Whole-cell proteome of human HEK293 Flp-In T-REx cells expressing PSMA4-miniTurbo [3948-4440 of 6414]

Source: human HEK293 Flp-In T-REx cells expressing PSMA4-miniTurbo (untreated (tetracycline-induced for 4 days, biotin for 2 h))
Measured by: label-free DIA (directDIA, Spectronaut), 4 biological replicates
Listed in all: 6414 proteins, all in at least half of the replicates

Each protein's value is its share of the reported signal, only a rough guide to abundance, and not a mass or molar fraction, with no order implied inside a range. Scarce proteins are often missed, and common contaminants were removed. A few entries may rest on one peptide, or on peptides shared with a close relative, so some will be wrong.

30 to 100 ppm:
AATF [Q9NY61]; ABCB1 [P08183]; ABCF3 [Q9NUQ8]; ABHD11 [Q8NFV4]; ABI2 [Q9NYB9]; ACADS [P16219]; ACBD6 [Q9BR61]; ACP6 [Q9NPH0]; ACSF2 [Q96CM8]; ACTR1B [P42025]; ACTR6 [Q9GZN1]; ADD2 [P35612]; AFG2B [Q9BVQ7]; AGFG2 [O95081]; AHCYL1 [O43865]; AHNAK [Q09666]; AKAP1 [Q92667]; AKAP17A [Q02040]; AKT1 [P31749]; AKT3 [Q9Y243]; AKTIP [Q9H8T0]; ALG8 [Q9BVK2]; AMFR [Q9UKV5]; ANAPC1 [Q9H1A4]; ANAPC4 [Q9UJX5]; ANGEL2 [Q5VTE6]; ANKFY1 [Q9P2R3].
ANKHD1 [Q8IWZ3]; ANKRD17 [O75179]; ANKRD52 [Q8NB46]; ANKRD54 [Q6NXT1]; ANO10 [Q9NW15]; ANXA3 [P12429]; APAF1 [O14727]; APOOL [Q6UXV4]; APTX [Q7Z2E3]; ARG2 [P78540]; ARL15 [Q9NXU5]; ARL2BP [Q9Y2Y0]; ARMC10 [Q8N2F6]; ARMCX3 [Q9UH62]; ASB6 [Q9NWX5]; ASCC3 [Q8N3C0]; ASF1A [Q9Y294]; ATG9A [Q7Z3C6]; ATP2B4 [P23634]; ATP5IF1 [Q9UII2]; ATP6V1G1 [O75348]; ATRIP [Q8WXE1]; AURKA [O14965]; AVEN [Q9NQS1]; BAG5 [Q9UL15]; BCAP31 [P51572]; BCKDK [O14874].
BET1 [O15155]; BICD2 [Q8TD16]; BIRC6 [Q9NR09]; BLOC1S3 [Q6QNY0]; BOD1 [Q96IK1]; BOLA3 [Q53S33]; BORCS5 [Q969J3]; BORCS6 [Q96GS4]; BRAP [Q7Z569]; C17orf75 [Q9HAS0]; C2orf49 [Q9BVC5]; C5orf22 [Q49AR2]; C9orf78 [Q9NZ63]; CAMKMT [Q7Z624]; CAMSAP3 [Q9P1Y5]; CAND2 [O75155]; CAPN7 [Q9Y6W3]; CARMIL1 [Q5VZK9]; CCDC51 [Q96ER9]; CCDC91 [Q7Z6B0]; CCNT1 [O60563]; CCZ1B/CCZ1 [P86790]; CD58 [P19256]; CD99 [P14209]; CDC26 [Q8NHZ8]; CDK17 [Q00537]; CENPM [Q9NSP4].
CENPV [Q7Z7K6]; CEP250 [Q9BV73]; CEP41 [Q9BYV8]; CEP55 [Q53EZ4]; CHM [P24386]; CHML [P26374]; CHMP6 [Q96FZ7]; CHUK [O15111]; CIP2A [Q8TCG1]; CLASP1 [Q7Z460]; CLASP2 [O75122]; CLK3 [P49761]; CNNM3 [Q8NE01]; CNOT8 [Q9UFF9]; COA5 [Q86WW8]; COG1 [Q8WTW3]; COG3 [Q96JB2]; COG7 [P83436]; COG8 [Q96MW5]; COLEC12 [Q5KU26]; COMMD5 [Q9GZQ3]; COMMD7 [Q86VX2]; COMMD9 [Q9P000]; CPPED1 [Q9BRF8]; CTH [P32929]; CTR9 [Q6PD62]; DCAF13 [Q9NV06].
DCP1A [Q9NPI6]; DCP1B [Q8IZD4]; DCP2 [Q8IU60]; DDB2 [Q92466]; DDX10 [Q13206]; DDX49 [Q9Y6V7]; DDX55 [Q8NHQ9]; DDX59 [Q5T1V6]; DHX8 [Q14562]; DLG3 [Q92796]; DLGAP5 [Q15398]; DMAP1 [Q9NPF5]; DNAJC21 [Q5F1R6]; DNM1 [Q05193]; DNTTIP1 [Q9H147]; DPYSL4 [O14531]; DUS1L [Q6P1R4]; DUS2 [Q9NX74]; EARS2 [Q5JPH6]; EDRF1 [Q3B7T1]; EFHD1 [Q9BUP0]; EHMT1 [Q9H9B1]; ELF2 [Q15723]; ELP6 [Q0PNE2]; EML1 [O00423]; ENPP1 [P22413]; ERAP1 [Q9NZ08].
ERCC1 [P07992]; ERICH1 [Q86X53]; ERLIN1 [O75477]; ESPL1 [Q14674]; EXD2 [Q9NVH0]; EXOC1 [Q9NV70]; EXOC5 [O00471]; EXT2 [Q93063]; EZH2 [Q15910]; FAM3A [P98173]; FAM98C [Q17RN3]; FANCA [O15360]; FAR2 [Q96K12]; FARP1 [Q9Y4F1]; FARP2 [O94887]; FASTKD5 [Q7L8L6]; FBRSL1 [Q9HCM7]; FBXO45 [P0C2W1]; FBXO9 [Q9UK97]; FCHO2 [Q0JRZ9]; FERMT2 [Q96AC1]; FHIP2A [Q5W0V3]; FKBP7 [Q9Y680]; FNBP1 [Q96RU3]; FNBP4 [Q8N3X1]; FSD1 [Q9BTV5]; FTH1 [P02794].
FUCA2 [Q9BTY2]; GAK [O14976]; GALM [Q96C23]; GAN [Q9H2C0]; GDPD1 [Q8N9F7]; GLCE [O94923]; GMDS [O60547]; GNPAT [O15228]; GOLGA2 [Q08379]; GPR107 [Q5VW38]; GRIPAP1 [Q4V328]; GTF2H3 [Q13889]; GTF2H4 [Q92759]; GTF3C2 [Q8WUA4]; GTPBP3 [Q969Y2]; GUSB [P08236]; H2AC20/H2AC18 [Q16777]; HAUS2 [Q9NVX0]; HAUS6 [Q7Z4H7]; HCCS [P53701]; HDAC3 [O15379]; HDAC6 [Q9UBN7]; HEATR1 [Q9H583]; HECTD3 [Q5T447]; HEMK2 [Q9Y5N5]; HIRA [P54198]; HLTF [Q14527].
HMGB2 [P26583]; HOXA10 [P31260]; HOXC9 [P31274]; HPCAL1 [P37235]; HS2ST1 [Q7LGA3]; ICMT [O60725]; ID4 [P47928]; IK [Q13123]; IKBKB [O14920]; INTS14 [Q96SY0]; INTS5 [Q6P9B9]; INTS7 [Q9NVH2]; IPO8 [O15397]; ITGA1 [P56199]; ITGA2 [P17301]; ITGA5 [P08648]; ITGA6 [P23229]; JMY [Q8N9B5]; KATNB1 [Q9BVA0]; KBTBD6 [Q86V97]; KDELR1 [P24390]; KEAP1 [Q14145]; KHDRBS3 [O75525]; KIAA1143 [Q96AT1]; KLHL9/KLHL13 [Q9P2J3]; KNOP1 [Q1ED39]; LANCL2 [Q9NS86].
LCMT2 [O60294]; LENG1 [Q96BZ8]; LETMD1 [Q6P1Q0]; LGALS1 [P09382]; LGALSL [Q3ZCW2]; LIN7A [O14910]; LIN9 [Q5TKA1]; LONP2 [Q86WA8]; LONRF2 [Q1L5Z9]; LPP [Q93052]; LRCH2 [Q5VUJ6]; LRRC1 [Q9BTT6]; LRRC20 [Q8TCA0]; LUZP1 [Q86V48]; MAF1 [Q9H063]; MAN1A1 [P33908]; MAN2B1 [O00754]; MANEAL [Q5VSG8]; MAP7D3 [Q8IWC1]; MAPK12 [P53778]; MED17 [Q9NVC6]; MED30 [Q96HR3]; MED9 [Q9NWA0]; MGME1 [Q9BQP7]; MICALL1 [Q8N3F8]; MICU2 [Q8IYU8]; MIEF1 [Q9NQG6].
MKI67 [P46013]; MKLN1 [Q9UL63]; MLH1 [P40692]; MND1 [Q9BWT6]; MORC3 [Q14149]; MPDZ [O75970]; MRPL30 [Q8TCC3]; MRPS24 [Q96EL2]; MSRB2 [Q9Y3D2]; MTARC2 [Q969Z3]; MTERF3 [Q96E29]; MTMR1 [Q13613]; MTMR6 [Q9Y217]; MXRA7 [P84157]; MYL12B [O14950]; MYL6B [P14649]; MYO1E [Q12965]; MYO5A [Q9Y4I1]; MZT2A [Q6P582]; NAA35 [Q5VZE5]; NADK [O95544]; NCAPD3 [P42695]; NCAPH2 [Q6IBW4]; NCOA5 [Q9HCD5]; NCS1 [P62166]; NDE1 [Q9NXR1]; NDUFAF1 [Q9Y375].
NEDD4L [Q96PU5]; NFKB1 [P19838]; NIBAN1 [Q9BZQ8]; NMD3 [Q96D46]; NOM1 [Q5C9Z4]; NR3C1 [P04150]; NRCAM [Q92823]; NSMCE4A [Q9NXX6]; NT5C3B [Q969T7]; NUP188 [Q5SRE5]; NUSAP1 [Q9BXS6]; NXT1 [Q9UKK6]; OARD1 [Q9Y530]; OBSL1 [O75147]; OSBPL11 [Q9BXB4]; OSBPL2 [Q9H1P3]; OSBPL9 [Q96SU4]; PAAF1 [Q9BRP4]; PABIR2 [Q7Z309]; PACS1 [Q6VY07]; PAN2 [Q504Q3]; PANK2 [Q9BZ23]; PARL [Q9H300]; PAXIP1 [Q6ZW49]; PCIF1 [Q9H4Z3]; PDIA5 [Q14554]; PDLIM3 [Q53GG5].
PDPR [Q8NCN5]; PDRG1 [Q9NUG6]; PEX14 [O75381]; PGS1 [Q32NB8]; PHF10 [Q8WUB8]; PHKA1 [P46020]; PHKB [Q93100]; PIAS1 [O75925]; PIGO [Q8TEQ8]; PIK3R2 [O00459]; PIK3R4 [Q99570]; PKN3 [Q6P5Z2]; PLEC [Q15149]; PLK1 [P53350]; POLR3A [O14802]; POLR3D [P05423]; POLR3E [Q9NVU0]; POMGNT1 [Q8WZA1]; POMK [Q9H5K3]; PPFIA1 [Q13136]; PPM1B [O75688]; PRC1 [O43663]; PRMT6 [Q96LA8]; PRR3 [P79522]; PTBP2 [Q9UKA9]; PTPN14 [Q15678]; PTPN23 [Q9H3S7].
PTPRF [P10586]; PTPRG [P23470]; QDPR [P09417]; QTRT1 [Q9BXR0]; R3HCC1 [Q9Y3T6]; RAB11A [P62491]; RAB2B [Q8WUD1]; RAB31 [Q13636]; RAB39B [Q96DA2]; RABEP1 [Q15276]; RABEPK [Q7Z6M1]; RABGAP1 [Q9Y3P9]; RABGEF1 [Q9UJ41]; RAD54B [Q9Y620]; RAD9A [Q99638]; RALGAPB [Q86X10]; RB1 [P06400]; RBM33 [Q96EV2]; RBM5 [P52756]; RBM7 [Q9Y580]; RBMS1 [P29558]; RDH14 [Q9HBH5]; REPIN1 [Q9BWE0]; RHOB [P62745]; RIOK1 [Q9BRS2]; RNF2 [Q99496]; RPAP1 [Q9BWH6].
RPP14 [O95059]; RPRD2 [Q5VT52]; RRAGA [Q7L523]; RRP9 [O43818]; RSBN1L [Q6PCB5]; RUFY1 [Q96T51]; RUFY3 [Q7L099]; SAC3D1 [A6NKF1]; SAFB2 [Q14151]; SAMD1 [Q6SPF0]; SCAF11 [Q99590]; SCAF4 [O95104]; SCML1 [Q9UN30]; SCNM1 [Q9BWG6]; SCYL2 [Q6P3W7]; SDF2L1 [Q9HCN8]; SEC61A2 [Q9H9S3]; SELENOT [P62341]; SETDB1 [Q15047]; SGF29 [Q96ES7]; SH3PXD2B [A1X283]; SHC1 [P29353]; SHKBP1 [Q8TBC3]; SHOC2 [Q9UQ13]; SHPK [Q9UHJ6]; SIL1 [Q9H173]; SKA1 [Q96BD8].
SKA2 [Q8WVK7]; SKA3 [Q8IX90]; SLAIN2 [Q9P270]; SLC1A4 [P43007]; SLC25A12 [O75746]; SLC25A19 [Q9HC21]; SLC25A32 [Q9H2D1]; SLC39A7 [Q92504]; SLC7A2 [P52569]; SMG9 [Q9H0W8]; SNAP47 [Q5SQN1]; SNX17 [Q15036]; SORBS3 [O60504]; SPATA2 [Q9UM82]; SPDL1 [Q96EA4]; SPINT2 [O43291]; SPNS1 [Q9H2V7]; SPTLC2 [O15270]; SRGAP2 [O75044]; SRSF12 [Q8WXF0]; STAM2 [O75886]; STAT5B [P51692]; STK11 [Q15831]; STX10 [O60499]; STX16 [O14662]; STXBP2 [Q15833]; SUDS3 [Q9H7L9].
SUN1 [O94901]; SUPT20H [Q8NEM7]; SWAP70 [Q9UH65]; TAF12 [Q16514]; TAF9B [Q9HBM6]; TATDN3 [Q17R31]; TBC1D10A [Q9BXI6]; TBK1 [Q9UHD2]; TBL1XR1 [Q9BZK7]; TCF7L2 [Q9NQB0]; TEFM [Q96QE5]; TERF2 [Q15554]; THOC7 [Q6I9Y2]; THTPA [Q9BU02]; THUMPD1 [Q9NXG2]; THYN1 [Q9P016]; TIMM29 [Q9BSF4]; TJAP1 [Q5JTD0]; TKFC [Q3LXA3]; TLK1 [Q9UKI8]; TLN2 [Q9Y4G6]; TMBIM6 [P55061]; TMEM161A [Q9NX61]; TMEM222 [Q9H0R3]; TMEM245 [Q9H330]; TMEM50B [P56557]; TMT1B [Q6UX53].
TNFRSF10B [O14763]; TNPO2 [O14787]; TOR1AIP2 [Q9H496]; TOX4 [O94842]; TP53BP1 [Q12888]; TPD52L1 [Q16890]; TRAPPC6B [Q86SZ2]; TRIM26 [Q12899]; TSEN54 [Q7Z6J9]; TSPYL1 [Q9H0U9]; TSR3 [Q9UJK0]; TTL [Q8NG68]; TUBGCP4 [Q9UGJ1]; TWSG1 [Q9GZX9]; TXNDC16 [Q9P2K2]; UBE2G1 [P62253]; UCK1 [Q9HA47]; URB1 [O60287]; USF1 [P22415]; USP16 [Q9Y5T5]; USP22 [Q9UPT9]; USP8 [P40818]; VAMP4 [O75379]; VANGL1 [Q8TAA9]; VASP [P50552]; VPS16 [Q9H269]; VPS18 [Q9P253].
VPS26B [Q4G0F5]; VPS26C [O14972]; VPS33B [Q9H267]; VPS35L [Q7Z3J2]; VTI1B [Q9UEU0]; VWA8 [A3KMH1]; WASHC4 [Q2M389]; WDFY1 [Q8IWB7]; WDHD1 [O75717]; WDR3 [Q9UNX4]; WDR33 [Q9C0J8]; WDR4 [P57081]; WDR62 [O43379]; WDR7 [Q9Y4E6]; WIPF2 [Q8TF74]; WRAP53 [Q9BUR4]; XPO6 [Q96QU8]; YAP1 [P46937]; YIPF6 [Q96EC8]; YPEL5 [P62699]; YTHDC1 [Q96MU7]; ZC3H11A [O75152]; ZC3H13 [Q5T200]; ZC3H18 [Q86VM9]; ZC3H4 [Q9UPT8]; ZFP91 [Q96JP5]; ZFPL1 [O95159].
ZFYVE16 [Q7Z3T8]; ZIC2 [O95409]; ZMYM4 [Q5VZL5]; ZNF326 [Q5BKZ1]; ZNF512 [Q96ME7]; ZNF830 [Q96NB3]; ZWILCH [Q9H900].